== ACBD3 Acyl-CoA binding domain containing 3 in Bos taurus ==

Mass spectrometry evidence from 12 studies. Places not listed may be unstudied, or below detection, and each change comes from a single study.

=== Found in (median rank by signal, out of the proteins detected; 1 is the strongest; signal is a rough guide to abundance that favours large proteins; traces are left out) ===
submandibular gland [no. 420 of 3100 (1 study)]
cumulus cells [no. 550 of 2100 (1 study)]
testis [no. 1000 of 4400 (1 study)]
anterior pituitary [no. 970 of 3800 (1 study)]
granulosa cells [no. 1300 of 4100 (1 study)]
MDBK cells [no. 1200 of 3100 (1 study)]
myoblasts [no. 1600 of 4800 (1 study)]
corpus luteum [no. 950 of 1700 (1 study)]
MDBK cells (Bos taurus with Caprine alphaherpesvirus 1) [no. 1300 of 3100 (1 study)]
kidney [no. 2000 of 5200 (1 study)]
arcuate nucleus [no. 2100 of 4300 (1 study)]
rumen epithelium [no. 2000 of 3000 (1 study)]

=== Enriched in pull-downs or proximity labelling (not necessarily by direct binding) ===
immunoprecipitates from bovine testis; anti-alpha4s pull-down vs OX8 control antibody pull-down: 6.6× (n=4)